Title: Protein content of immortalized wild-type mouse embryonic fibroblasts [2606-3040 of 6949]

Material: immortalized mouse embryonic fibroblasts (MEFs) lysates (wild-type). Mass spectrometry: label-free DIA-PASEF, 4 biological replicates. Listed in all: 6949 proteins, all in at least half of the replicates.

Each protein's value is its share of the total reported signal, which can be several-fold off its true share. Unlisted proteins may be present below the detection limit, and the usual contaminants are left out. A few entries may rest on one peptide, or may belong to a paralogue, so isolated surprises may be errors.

gene_name,share (ppm),found_in
Mvb12a,60,4/4
Mpc2,60,4/4
Spatc1l,60,4/4
Pnpt1,60,4/4
Akap8,60,4/4
Dpm1,60,4/4
Mrps33,60,4/4
Foxk1,60,4/4
Ccser2,59,4/4
Ndufb10,59,4/4
Qrich1,59,4/4
Mcrip1,59,4/4
Thumpd1,59,4/4
Prpf8,59,4/4
Gli3,59,4/4
Hnrnph1,59,4/4
Pld3,59,4/4
Ube4a,59,4/4
Nelfb,59,4/4
Ppp2r5e,59,4/4
Nup188,59,4/4
Tssc4,59,4/4
Cops7b,59,4/4
Mup1,59,4/4
Slc25a20,59,4/4
Map1a,59,4/4
Ptcd3,59,4/4
Mecr,59,4/4
Ston1,59,4/4
Abcc4,59,4/4
Fbxo30,59,4/4
Mfap1a/Mfap1b,59,4/4
Snrpb2,59,4/4
Ube2j1,59,4/4
Fnbp1l,59,4/4
Anapc1,59,4/4
Chlsn,59,4/4
Mtcl1,59,4/4
Tkfc,59,4/4
Nop10,59,4/4
Ifi35,59,4/4
Chmp1b1,59,4/4
Mmut,59,4/4
Wwtr1,59,4/4
DPYD,59,3/4
Sh3bp4,59,4/4
Gulp1,59,4/4
Rilpl1,59,4/4
Erc1,59,4/4
Mrpl41,59,4/4
Nudcd3,59,4/4
Mrpl24,59,4/4
Stom,59,4/4
Pik3r2,59,4/4
Bak1,59,4/4
G6pd2,58,4/4
Actl6a,58,4/4
Srpk1,58,4/4
Dhrs7,58,4/4
PAIP2,58,3/4
Alg5,58,4/4
Pdk1,58,4/4
Ca13,58,4/4
Ndufs5,58,4/4
Nfkbib,58,4/4
Smarcc1,58,4/4
Fzd2,58,4/4
Git2,58,4/4
Lancl1,58,4/4
Fam177a1,58,4/4
Irf2bp2,58,4/4
Vamp7,58,4/4
Marchf5,58,4/4
Zmpste24,58,4/4
Tcof1,58,4/4
Sec16a,58,4/4
Adi1,58,4/4
Cdc123,58,4/4
Pml,58,4/4
Arfgap1,58,4/4
Wrnip1,58,4/4
Otulin,58,4/4
Extl2,58,4/4
Atp6ap2,58,4/4
Pakap,58,4/4
Hsbp1,58,4/4
Aaas,58,4/4
Myd88,58,4/4
Znrf2,57,4/4
Dhx9,57,4/4
Mrpl37,57,4/4
LUC7L3,57,4/4
Plcd1,57,4/4
Mrpl13,57,4/4
Trim3,57,4/4
Dbr1,57,4/4
Prim1,57,4/4
Abr,57,4/4
Inpp1,57,4/4
Rbm26,57,4/4
Gadd45gip1,57,4/4
Sptlc1,57,4/4
Mrps6,57,4/4
Chst14,57,4/4
Gpatch4,57,4/4
Cdc40,57,4/4
Cd82,57,4/4
Qsox2,57,4/4
Prpf3,57,4/4
Micu1,57,4/4
Egfr,57,4/4
Mkln1,57,4/4
Spta1,57,4/4
Mapk10/Mapk8,57,4/4
Ttc3,57,4/4
Acot2,57,4/4
Ranbp9,57,4/4
Adam10,57,4/4
Wwc2,56,4/4
Tmem19,56,4/4
Tex264,56,4/4
Rrp1b,56,4/4
Mpp1,56,4/4
Dus3l,56,4/4
Pak1ip1,56,4/4
Deptor,56,4/4
Cpped1,56,4/4
Bcl2l13,56,4/4
Mmgt1,56,4/4
Fto,56,4/4
Naa35,56,4/4
Tnpo2,56,4/4
Wdr26,56,4/4
Kif2c,56,4/4
Tut7,56,4/4
Rab3b,56,4/4
Tradd,56,4/4
Ttc4,56,4/4
Prkra,56,4/4
MCTS1,56,4/4
Eri1,56,4/4
Srsf9,56,4/4
Vps33a,56,4/4
Sestd1,56,4/4
Ass1,56,4/4
Derl2,56,4/4
Rab11fip5,56,4/4
Nacc1,56,4/4
Sympk,56,4/4
Ppt1,56,4/4
Slc38a10,56,4/4
Itga6,56,4/4
Man1a2,56,4/4
Cdk16,55,4/4
Proser3,55,4/4
Bid,55,4/4
Alox12,55,4/4
ARGLU1,55,4/4
Dcaf7,55,4/4
Lima1,55,4/4
Mtx1,55,4/4
Abl2,55,4/4
Pkn1,55,4/4
Tuba4a,55,4/4
Fdx1,55,4/4
Ndufa1,55,3/4
Hs1bp3,55,4/4
Tacc3,55,4/4
Mgat1,55,4/4
Ptpn9,55,4/4
Rbpms2,55,4/4
Rabep1,55,4/4
RAB6B,55,4/4
Tab1,55,4/4
Vcam1,55,4/4
Ddx20,55,4/4
Bccip,55,4/4
Fbxl15,55,4/4
Cd2bp2,55,4/4
Rabl6,55,4/4
Mocs3,55,4/4
Prkci,55,4/4
Pip4p2,55,4/4
Ccdc186,55,4/4
Mtnd4,55,4/4
Rragc,55,4/4
Nsdhl,55,4/4
Sord,55,4/4
Mapre3,55,4/4
Ptbp3,55,4/4
Slain2,55,4/4
Trappc6b,55,4/4
Nup133,55,4/4
Gnao1,55,4/4
Gna13,55,4/4
Trip4,55,4/4
Tor1aip2,55,4/4
Rnaset2a/Rnaset2b,55,4/4
Cdk7,54,4/4
Rap2b,54,4/4
Spag7,54,4/4
Stk25,54,4/4
Mrpl4,54,4/4
Ranbp10,54,4/4
Wdr12,54,4/4
Ccnk,54,4/4
Dennd4c,54,4/4
Smtn,54,4/4
Trmt1l,54,4/4
Filip1l,54,4/4
Lamtor5,54,4/4
Trmt2a,54,4/4
Arhgef40,54,4/4
Cdk5,54,4/4
Csnk1d,54,4/4
HIKESHI,54,4/4
Mrps17,54,4/4
Myh11,54,4/4
Snx10,54,4/4
Ndufb8,54,4/4
Dcun1d1,54,4/4
Tanc1,54,4/4
Hemk2,54,4/4
Anapc4,54,4/4
Pin4,54,4/4
Brd4,54,4/4
EMC6,54,4/4
Iars2,54,4/4
Morf4l2,54,4/4
Strip1,54,4/4
Cct6b,54,3/4
Mrps7,54,4/4
Flad1,54,4/4
Kdelr3,54,3/4
Eif4a2,54,4/4
Mrpl1,54,4/4
Nup88,54,4/4
Nubp2,54,4/4
Obsl1,54,4/4
TRAPPC5,54,3/4
Oxa1l,54,4/4
Iws1,54,4/4
Nup107,54,4/4
Diablo,53,4/4
Man2b2,53,4/4
Mrps18b,53,4/4
Mrpl17,53,4/4
Plin4,53,4/4
Kpna4,53,4/4
F13a1,53,4/4
Mtnd1,53,4/4
Gsta4,53,4/4
Exoc7,53,4/4
Ppat,53,4/4
Mapk14,53,4/4
NLRP3,53,4/4
Nmt2,53,4/4
Fam114a2,53,4/4
Polr1c,53,4/4
Otud6b,53,4/4
Mrpl23,53,4/4
Gatad2b,53,4/4
Ptcd2,53,4/4
Mtatp6,53,4/4
Kifbp,53,4/4
Plgrkt,53,4/4
Pex39,53,4/4
Cog7,53,4/4
Arhgef25,53,4/4
Brcc3,53,4/4
Phf23,53,4/4
Cert1,53,4/4
Mpst,53,4/4
Chmp6,53,4/4
Ankrd52,53,4/4
Wdr48,53,4/4
Dbt,53,4/4
Ubr2,53,4/4
Sars2,53,4/4
Prps2,53,4/4
Ubl7,53,4/4
Surf2,53,4/4
Naa20,53,4/4
Vps45,53,4/4
Dr1,53,4/4
Gltp,53,4/4
Slc12a7,53,4/4
Ndufs7,53,4/4
Impact,53,4/4
Pfkfb2,53,4/4
Scrn2,53,4/4
Xirp2,53,4/4
Ivns1abp,53,4/4
Fam3c,53,4/4
Tmx2,53,4/4
Eipr1,52,4/4
Cwf19l1,52,4/4
Mavs,52,4/4
Gusb,52,4/4
Rnf181,52,4/4
Git1,52,4/4
Hdac2,52,4/4
Mindy3,52,4/4
Crnkl1,52,4/4
Kct2,52,4/4
Sf3a3,52,4/4
Siva1,52,4/4
Vrk1,52,4/4
Pik3c3,52,4/4
P3h4,52,4/4
Dbn1,52,4/4
Dnajc24,52,4/4
Usp8,52,4/4
Mrpl44,52,4/4
Tspan31,52,4/4
DRAP1,52,4/4
Mrps31,52,4/4
Cnot2,52,4/4
Ttc39b,52,4/4
Ube2q1,52,4/4
Tmem230,52,4/4
Bcar1,52,4/4
Lrrfip2,52,4/4
Bclaf1,52,4/4
Poglut1,52,4/4
Prpf38b,52,4/4
Ppp2r1b,52,4/4
Ncor2,52,4/4
Brk1,51,4/4
Pir,51,4/4
Ift56,51,4/4
Cab39,51,4/4
Sorbs3,51,4/4
Mtrex,51,4/4
Tbl2,51,4/4
Cst3,51,4/4
Pmm1,51,4/4
Map3k4,51,4/4
POLR2H,51,4/4
Arsb,51,4/4
Lrrc20,51,4/4
Rabggtb,51,4/4
Ppp4r3a,51,4/4
Lrrc8c,51,4/4
Ptpn2,51,4/4
Abcd3,51,4/4
Plscr3,51,4/4
Rab23,51,4/4
Xrcc1,51,4/4
Lsm2,51,4/4
Pter,51,4/4
Polr2c,51,4/4
Scd2,51,4/4
Urod,51,4/4
H2AZ1/H2AZ2,51,4/4
Gcsh,51,4/4
Ppp6r1,51,4/4
Gla,51,4/4
Tom1l2,51,4/4
Timm10b,51,4/4
Nfs1,51,4/4
Mrpl28,51,4/4
Plekho2,51,4/4
Cdk2ap1/Cdk2ap2,51,4/4
Isy1,51,4/4
Ddx21,51,4/4
Smap2,51,4/4
Stk10,51,4/4
Arhgap35,51,4/4
Gmppb,51,4/4
Hdac7,51,4/4
Stt3b,51,4/4
Dhcr7,51,4/4
Cryzl1,51,4/4
Mrps30,51,4/4
Lsg1,50,4/4
Glrx,50,4/4
Kdm3b,50,4/4
Mrpl19,50,4/4
Rbmxl1,50,4/4
Lamc1,50,4/4
Zswim8,50,4/4
Cstf3,50,4/4
SMARCB1,50,4/4
Appl1,50,4/4
Fads1,50,4/4
Slc35b2,50,4/4
Hmbs,50,4/4
Hypk,50,4/4
Pacsin3,50,4/4
Vps16,50,4/4
Heatr5a,50,4/4
Dpp7,50,4/4
Gtf2a2,50,4/4
Pdk3,50,4/4
Micu2,50,4/4
Tacc1,50,4/4
Bpnt2,50,4/4
Ube2g2,50,4/4
Prpf40a,50,4/4
Mcmbp,50,4/4
Stk39,50,4/4
Tsc2,50,4/4
Ank3,50,4/4
Bzw2,50,4/4
Riok1,50,4/4
Tmed1,50,4/4
Smg5,50,4/4
Wdr44,50,4/4
Bloc1s2,50,4/4
Ttn,50,4/4
Sft2d3,50,4/4
Wdr19,50,4/4
Wipi1,50,4/4
Znf330,50,4/4
Pccb,50,4/4
Poglut3,50,4/4
Psmg3,49,4/4
Frmd8,49,4/4
Cstf1,49,4/4
Cdk8,49,4/4
Eif1ad,49,4/4
Jtb,49,4/4
Ppcs,49,4/4
Mapkapk3,49,4/4
Exosc9,49,4/4
Fundc2,49,4/4
Wdr77,49,4/4
Ccar2,49,4/4
Tiprl,49,4/4
Dynlt1,49,4/4
Cdkn2aip,49,4/4
Epha2,49,4/4
Cd151,49,4/4
Procr,49,4/4